Title: Phosphatidylcholine and phosphatidylinositol species in white abdominal fat of wild-type male mice

White abdominal fat from 6-week-old male C57BL/6J mice was homogenized, and its phospholipids were extracted and measured by targeted liquid chromatography–tandem mass spectrometry. The panel covers chosen phosphatidylcholine (PC) and phosphatidylinositol (PI) species. Many of these carry palmitoleate (16:1) or oleate (18:1), the monounsaturated fatty acids made by stearoyl-CoA desaturase 1 (SCD1). These wild-type animals are the reference for mice that lack working SCD1.

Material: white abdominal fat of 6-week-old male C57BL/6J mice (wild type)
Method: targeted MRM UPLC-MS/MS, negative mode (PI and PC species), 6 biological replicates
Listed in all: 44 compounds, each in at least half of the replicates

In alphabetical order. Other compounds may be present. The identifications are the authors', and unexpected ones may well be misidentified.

PC 14:0_16:0
PC 16:0_16:0
PC 16:0_16:1
PC 16:0_18:1
PC 16:0_18:2
PC 16:0_20:3
PC 16:0_20:4
PC 16:0_22:4
PC 16:0_22:5
PC 16:0_22:6
PC 16:1_18:1
PC 16:1_20:4
PC 18:0_18:1
PC 18:0_18:2
PC 18:0_20:3
PC 18:0_20:4
PC 18:0_22:4
PC 18:0_22:5
PC 18:0_22:6
PC 18:1_18:1
PC 18:1_18:2
PC 18:1_20:3
PC 18:1_20:4
PC 18:1_22:4
PC 18:1_22:5
PC 18:1_22:6
PI 16:0_16:0
PI 16:0_18:1
PI 16:0_18:2
PI 16:0_20:3
PI 16:0_20:4
PI 16:1_18:1
PI 18:0_18:1
PI 18:0_18:2
PI 18:0_20:3
PI 18:0_20:4
PI 18:0_22:4
PI 18:0_22:5
PI 18:0_22:6
PI 18:1_18:1
PI 18:1_18:2
PI 18:1_20:3
PI 18:1_20:4
PI 18:1_22:4

This is a targeted set of PC and PI species chosen to track SCD1 products, not a full lipid profile of the tissue.